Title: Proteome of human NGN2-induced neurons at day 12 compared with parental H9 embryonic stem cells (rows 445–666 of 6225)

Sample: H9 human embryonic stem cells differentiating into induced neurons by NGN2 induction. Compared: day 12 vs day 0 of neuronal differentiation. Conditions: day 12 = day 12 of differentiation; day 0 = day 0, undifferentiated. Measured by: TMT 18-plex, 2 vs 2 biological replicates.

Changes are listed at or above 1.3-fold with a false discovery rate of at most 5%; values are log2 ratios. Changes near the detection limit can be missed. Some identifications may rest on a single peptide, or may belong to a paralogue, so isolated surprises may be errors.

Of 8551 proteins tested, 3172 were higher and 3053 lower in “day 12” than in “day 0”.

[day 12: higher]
Calcium-dependent secretion activator 1 (CADPS): +3.5, q=1e-08; Cocaine esterase (CES2): +3.5, q=1e-07; Leucine-rich repeat and fibronectin type III domain-containing protein 1 (LRFN1): +3.5, q=1e-07; Neural cell adhesion molecule 1 (NCAM1): +3.5, q=2e-08; Sodium/potassium-transporting ATPase subunit beta-2 (ATP1B2): +3.4, q=6e-08; DNA-directed RNA polymerase III subunit RPC7-like (POLR3GL): +3.4, q=3e-07; Paralemmin-1 (PALM): +3.4, q=1e-08; Immunoglobulin superfamily DCC subclass member 4 (IGDCC4): +3.4, q=3e-08; Plexin-A2 (PLXNA2): +3.4, q=2e-08; Dynamin-3 (DNM3): +3.4, q=7e-08; Amphoterin-induced protein 1 (AMIGO1): +3.4, q=2e-08; Aldehyde dehydrogenase 1A1 (ALDH1A1): +3.4, q=7e-07; Transcription factor SOX-5 (SOX5): +3.4, q=2e-06; Putative nucleotidyltransferase MAB21L1 (MAB21L1): +3.4, q=7e-08; Synaptosomal-associated protein 25 (SNAP25): +3.4, q=4e-08; Fidgetin (FIGN): +3.4, q=2e-08; Dihydropyrimidinase-related protein 4 (DPYSL4): +3.4, q=1e-08; Protein mono-ADP-ribosyltransferase PARP6 (PARP6): +3.4, q=1e-05.
Myristoylated alanine-rich C-kinase substrate (MARCKS): +3.4, q=5e-08; Unconventional myosin-XVIIIa (MYO18A): +3.4, q=3e-08; Mineralization regulator ANKH (ANKH): +3.4, q=2e-07; Sarcoplasmic/endoplasmic reticulum calcium ATPase 1 (ATP2A1): +3.4, q=1e-08; Protein kinase C epsilon type (PRKCE): +3.4, q=2e-07; Tenascin (TNC): +3.3, q=1e-06; RAC-gamma serine/threonine-protein kinase (AKT3): +3.3, q=1e-08; Bone morphogenetic protein 1 (BMP1): +3.3, q=4e-08; WAP, Kazal, immunoglobulin, Kunitz and NTR domain-containing protein 1 (WFIKKN1): +3.3, q=8e-07; Band 4.1-like protein 3 (EPB41L3): +3.3, q=3e-08; NAD(+) hydrolase SARM1 (SARM1): +3.3, q=2e-08; Histone-lysine N-methyltransferase SETD7 (SETD7): +3.3, q=2e-08; Phospholipid transfer protein C2CD2L (C2CD2L): +3.3, q=4e-08; Dual specificity calcium/calmodulin-dependent 3',5'-cyclic nucleotide phosphodiesterase 1A (PDE1A): +3.3, q=6e-08; Lysosomal-trafficking regulator (LYST): +3.3, q=9e-08; Reticulon-1 (RTN1): +3.3, q=1e-07; VPS10 domain-containing receptor SorCS2 (SORCS2): +3.3, q=3e-08; Neurofascin (NFASC): +3.3, q=6e-08.
Synaptojanin-1 (SYNJ1): +3.3, q=1e-08; Cytochrome P450 7B1 (CYP7B1): +3.3, q=3e-08; Muellerian-inhibiting factor (AMH): +3.2, q=3e-06; Guanine nucleotide-binding protein G(o) subunit alpha (GNAO1): +3.2, q=1e-07; Synaptotagmin-7 (SYT7): +3.2, q=2e-07; Microtubule-associated protein 2 (MAP2): +3.2, q=3e-08; TOM1-like protein 2 (TOM1L2): +3.2, q=7e-08; One cut domain family member 2 (ONECUT2): +3.2, q=1e-06; Lysyl oxidase homolog 4 (LOXL4): +3.2, q=1e-07; Vitamin K-dependent protein S (PROS1): +3.2, q=9e-07; Auxilin (DNAJC6): +3.2, q=3e-08; Transmembrane protein 132C (TMEM132C): +3.2, q=1e-07; Serine dehydratase-like (SDSL): +3.2, q=6e-08; Heat shock 70 kDa protein 4L (HSPA4L): +3.2, q=3e-08; SRC kinase signaling inhibitor 1 (SRCIN1): +3.2, q=6e-08; Transmembrane protein 120B (TMEM120B): +3.2, q=2e-07; Tubulin beta-3 chain (TUBB3): +3.2, q=3e-08; Semaphorin-6D (SEMA6D): +3.2, q=9e-07.
MICOS complex subunit MIC25 (CHCHD6): +3.2, q=3e-06; Laminin subunit alpha-2 (LAMA2): +3.2, q=3e-07; Frizzled-1 (FZD1): +3.2, q=6e-08; Cadherin-10 (CDH10): +3.2, q=4e-07; Glutathione S-transferase A4 (GSTA4): +3.1, q=4e-07; Cofilin-2 (CFL2): +3.1, q=1e-07; Voltage-gated potassium channel KCNC1 (KCNC1): +3.1, q=8e-07; Thrombospondin type-1 domain-containing protein 7A (THSD7A): +3.1, q=3e-07; Acid-sensing ion channel 1 (ASIC1): +3.1, q=5e-07; Protocadherin gamma-B6 (PCDHGB6): +3.1, q=6e-08; Protein phosphatase 1 regulatory subunit 1A (PPP1R1A): +3.1, q=8e-07; Transcriptional activator protein Pur-alpha (PURA): +3.1, q=1e-07; Calcium-independent phospholipase A2-gamma (PNPLA8): +3.1, q=2e-07; Transforming growth factor beta-1 proprotein (TGFB1): +3.1, q=3e-06; Transcription factor SOX-6 (SOX6): +3.1, q=2e-07; 4-aminobutyrate aminotransferase, mitochondrial (ABAT): +3.1, q=3e-08; Zinc finger protein 385A (ZNF385A): +3.1, q=2e-08; Cadherin-7 (CDH7): +3.1, q=1e-07.
Nuclear receptor-binding protein 2 (NRBP2): +3.0, q=8e-08; Metabotropic glutamate receptor 4 (GRM4): +3.0, q=5e-08; Rap guanine nucleotide exchange factor 5 (RAPGEF5): +3.0, q=3e-08; Limbic system-associated membrane protein (LSAMP): +3.0, q=4e-07; C-Jun-amino-terminal kinase-interacting protein 3 (MAPK8IP3): +3.0, q=6e-07; Rho guanine nucleotide exchange factor 25 (ARHGEF25): +3.0, q=7e-07; G-protein coupled receptor-associated protein LMBRD2 (LMBRD2): +3.0, q=5e-07; WD repeat-containing protein 47 (WDR47): +3.0, q=7e-08; Heat shock 70 kDa protein 12A (HSPA12A): +3.0, q=2e-08; Proton-coupled amino acid transporter 1 (SLC36A1): +3.0, q=3e-06; Coronin-1C (CORO1C): +3.0, q=6e-08; Histone H1.0 (H1-0): +3.0, q=6e-08; Neuronal cell adhesion molecule (NRCAM): +3.0, q=4e-08; Rho GTPase-activating protein 7 (DLC1): +3.0, q=7e-07; Carbonic anhydrase 4 (CA4): +3.0, q=5e-08; Stathmin-2 (STMN2): +3.0, q=4e-07; Isoform of Q96MY1, Nucleolar protein 4-like (NOL4L): +3.0, q=1e-06; Protein disulfide isomerase CRELD1 (CRELD1): +3.0, q=5e-07.
DET1 homolog (DET1): +3.0, q=5e-08; Carbohydrate sulfotransferase 8 (CHST8): +3.0, q=9e-08; Dipeptidyl peptidase 2 (DPP7): +3.0, q=8e-06; EPM2A-interacting protein 1 (EPM2AIP1): +3.0, q=4e-07; Spondin-2 (SPON2): +3.0, q=6e-07; Dihydropyrimidinase-related protein 1 (CRMP1): +2.9, q=2e-08; Neural cell adhesion molecule L1 (L1CAM): +2.9, q=6e-08; Leucine-rich repeat and calponin homology domain-containing protein 2 (LRCH2): +2.9, q=2e-08; Solute carrier family 66 member 2 (SLC66A2): +2.9, q=9e-08; IQ motif and SEC7 domain-containing protein 1 (IQSEC1): +2.9, q=5e-08; Microtubule-associated serine/threonine-protein kinase 1 (MAST1): +2.9, q=5e-08; Creatine kinase B-type (CKB): +2.9, q=2e-08; Reticulon-4 receptor-like 2 (RTN4RL2): +2.9, q=1e-07; Disintegrin and metalloproteinase domain-containing protein 11 (ADAM11): +2.9, q=8e-07; F-box/LRR-repeat protein 2 (FBXL2): +2.9, q=6e-06; Insulin-like growth factor-binding protein 3 (IGFBP3): +2.9, q=4e-07; E3 ubiquitin-protein ligase TRIM36 (TRIM36): +2.9, q=3e-08; Transmembrane protein 176B (TMEM176B): +2.9, q=1e-05.
Cadherin-6 (CDH6): +2.9, q=1e-06; Ena/VASP-like protein (EVL): +2.9, q=2e-07; Disks large homolog 4 (DLG4): +2.9, q=4e-08.

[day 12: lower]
Prolyl 3-hydroxylase 3 (P3H3): -3.0, q=3e-08; Neurobeachin-like protein 2 (NBEAL2): -3.0, q=2e-07; Dedicator of cytokinesis protein 2 (DOCK2): -3.0, q=4e-08; Phospholipase D2 (PLD2): -3.0, q=3e-07; Kelch-like protein 4 (KLHL4): -3.0, q=2e-07; Grainyhead-like protein 2 homolog (GRHL2): -3.0, q=2e-07; Nitric oxide-associated protein 1 (NOA1): -3.0, q=3e-08; Epidermal growth factor receptor kinase substrate 8-like protein 1 (EPS8L1): -3.0, q=6e-07; Pleckstrin homology domain-containing family H member 1 (PLEKHH1): -3.0, q=2e-06; Cystathionine beta-synthase (CBS): -3.0, q=2e-08; Tight junction protein 2 (TJP2): -3.0, q=2e-08; Na(+)/H(+) exchange regulatory cofactor NHE-RF2 (NHERF2): -3.0, q=7e-08; Fibroblast growth factor 2 (FGF2): -2.9, q=8e-07; Serine/threonine-protein kinase PLK1 (PLK1): -2.9, q=1e-07; Zinc finger protein 217 (ZNF217): -2.9, q=2e-08; Sororin (CDCA5): -2.9, q=4e-07; EH domain-containing protein 2 (EHD2): -2.9, q=2e-05; Lymphoid-specific helicase (HELLS): -2.9, q=2e-08; AP-1 complex subunit gamma-like 2 (AP1G2): -2.9, q=1e-06; Mis18-binding protein 1 (MIS18BP1): -2.9, q=2e-07; DNA-binding protein inhibitor ID-1 (ID1): -2.9, q=7e-07; G2/mitotic-specific cyclin-B1 (CCNB1): -2.9, q=2e-08; Metal cation symporter ZIP14 (SLC39A14): -2.9, q=3e-08; Nuclear factor of activated T-cells 5 (NFAT5): -2.9, q=4e-07; ATP-dependent 6-phosphofructokinase, platelet type (PFKP): -2.9, q=3e-08; Diacylglycerol kinase kappa (DGKK): -2.9, q=1e-07; F-box only protein 17 (FBXO17): -2.9, q=6e-07.
PDZ and LIM domain protein 7 (PDLIM7): -2.9, q=3e-08; Midasin (MDN1): -2.9, q=2e-08; Thrombospondin-1 (THBS1): -2.9, q=3e-08; Cellular retinoic acid-binding protein 1 (CRABP1): -2.8, q=6e-08; PDZ domain-containing protein 4 (PDZD4): -2.8, q=2e-05; Proline dehydrogenase 1, mitochondrial (PRODH): -2.8, q=4e-08; E3 ubiquitin-protein ligase RNF138 (RNF138): -2.8, q=2e-06; Glycoprotein-N-acetylgalactosamine 3-beta-galactosyltransferase 1 (C1GALT1): -2.8, q=6e-08; Proline/serine-rich coiled-coil protein 1 (PSRC1): -2.8, q=4e-07; DNA-directed RNA polymerase I subunit RPA34 (POLR1G): -2.8, q=1e-07; Protein mono-ADP-ribosyltransferase PARP8 (PARP8): -2.8, q=5e-07; Tubby protein homolog (TUB): -2.8, q=8e-06; Protein tweety homolog 1 (TTYH1): -2.8, q=1e-06; Actin filament-associated protein 1-like 2 (AFAP1L2): -2.8, q=4e-06; Peroxisome proliferator-activated receptor gamma coactivator-related protein 1 (PPRC1): -2.8, q=3e-06; Neutral amino acid transporter B(0) (SLC1A5): -2.8, q=6e-08; Cell division cycle protein 20 homolog (CDC20): -2.8, q=3e-08; Vasorin (VASN): -2.8, q=4e-06; Sodium-coupled neutral amino acid transporter 5 (SLC38A5): -2.8, q=4e-06; Integral membrane protein 2A (ITM2A): -2.8, q=3e-07; Interferon-induced, double-stranded RNA-activated protein kinase (EIF2AK2): -2.8, q=1e-05; Cyclin-dependent kinase 18 (CDK18): -2.8, q=6e-07; Interferon regulatory factor 4 (IRF4): -2.8, q=6e-06; Uncharacterized protein C1orf226 (C1orf226): -2.8, q=3e-07; Integrin alpha-2 (ITGA2): -2.7, q=3e-08; Telomere-associated protein RIF1 (RIF1): -2.7, q=2e-08; Serine/threonine-protein kinase Chk1 (CHEK1): -2.7, q=3e-08.
Carboxyl-terminal PDZ ligand of neuronal nitric oxide synthase protein (NOS1AP): -2.7, q=2e-06; Isoform of Q6IQ23, Pleckstrin homology domain-containing family A member 7 (PLEKHA7): -2.7, q=2e-07; Metalloreductase STEAP3 (STEAP3): -2.7, q=1e-07; E3 ISG15--protein ligase HERC5 (HERC5): -2.7, q=1e-07; Beta-2-microglobulin (B2M): -2.7, q=4e-07; Nuclear protein AMMECR1 (AMMECR1): -2.7, q=4e-06; Junctophilin-1 (JPH1): -2.7, q=3e-07; Dermatan-sulfate epimerase (DSE): -2.7, q=6e-08; Caldesmon (CALD1): -2.7, q=5e-08; Plakophilin-2 (PKP2): -2.7, q=3e-07; Ras GTPase-activating-like protein IQGAP1 (IQGAP1): -2.7, q=3e-08; Follistatin-related protein 1 (FSTL1): -2.7, q=5e-08; Kinesin-like protein KIF2C (KIF2C): -2.7, q=2e-06; Ras GTPase-activating-like protein IQGAP2 (IQGAP2): -2.7, q=3e-08; Ras-related protein Rab-20 (RAB20): -2.7, q=6e-06; Tubulin monoglutamylase TTLL4 (TTLL4): -2.7, q=2e-08; Arylamine N-acetyltransferase 2 (NAT2): -2.7, q=0.0002; Ubiquitin carboxyl-terminal hydrolase 28 (USP28): -2.7, q=3e-08; Transcriptional coactivator YAP1 (YAP1): -2.7, q=3e-08; WD repeat-containing protein 75 (WDR75): -2.7, q=4e-06; HEAT repeat-containing protein 1 (HEATR1): -2.7, q=2e-07; Polyhomeotic-like protein 1 (PHC1): -2.7, q=9e-08; Transmembrane ascorbate-dependent reductase CYB561 (CYB561): -2.7, q=4e-06; Glutaminyl-peptide cyclotransferase (QPCT): -2.7, q=2e-06; Dual specificity protein kinase TTK (TTK): -2.7, q=3e-08; Zinc finger protein 670 (ZNF670): -2.7, q=2e-06; Thiol S-methyltransferase TMT1A (TMT1A): -2.7, q=7e-08.
Forkhead box protein O1 (FOXO1): -2.7, q=6e-08; Beta-galactoside alpha-2,6-sialyltransferase 1 (ST6GAL1): -2.7, q=7e-07; Syndecan-4 (SDC4): -2.6, q=8e-07; N-acetylgalactosaminyltransferase 7 (GALNT7): -2.6, q=1e-07; tRNA (guanosine(18)-2'-O)-methyltransferase TARBP1 (TARBP1): -2.6, q=2e-06; PIN2/TERF1-interacting telomerase inhibitor 1 (PINX1): -2.6, q=2e-07; Phospholipid transfer protein (PLTP): -2.6, q=3e-07; DNA excision repair protein ERCC-6-like (ERCC6L): -2.6, q=1e-07; Transforming acidic coiled-coil-containing protein 3 (TACC3): -2.6, q=2e-08; Transmembrane protein 39A (TMEM39A): -2.6, q=0.0001; Ras-related protein Rab-34 (RAB34): -2.6, q=3e-08; Neuroligin-3 (NLGN3): -2.6, q=3e-08; Apolipoprotein E (APOE): -2.6, q=3e-08; Ubiquitin carboxyl-terminal hydrolase 51 (USP51): -2.6, q=7e-06; Sodium-coupled neutral amino acid transporter 4 (SLC38A4): -2.6, q=2e-07; Protein Mis18-alpha (MIS18A): -2.6, q=8e-08; DNA repair and recombination protein RAD54B (RAD54B): -2.6, q=5e-07; Myogenesis-regulating glycosidase (MYORG): -2.6, q=8e-07; Arginase-2, mitochondrial (ARG2): -2.6, q=6e-08; [Pyruvate dehydrogenase [acetyl-transferring]]-phosphatase 2, mitochondrial (PDP2): -2.6, q=3e-08; Nucleolar RNA helicase 2 (DDX21): -2.6, q=1e-07; Procollagen C-endopeptidase enhancer 1 (PCOLCE): -2.6, q=4e-06; Ketimine reductase mu-crystallin (CRYM): -2.6, q=3e-07; Dimethyladenosine transferase 1, mitochondrial (TFB1M): -2.6, q=2e-07; 5-oxoprolinase (OPLAH): -2.6, q=6e-08; Peroxidasin homolog (PXDN): -2.6, q=5e-08; Adipocyte enhancer-binding protein 1 (AEBP1): -2.6, q=1e-05.
LHFPL tetraspan subfamily member 2 protein (LHFPL2): -2.6, q=1e-06; Caveolin-1 (CAV1): -2.6, q=3e-07; Alpha-catulin (CTNNAL1): -2.6, q=4e-08.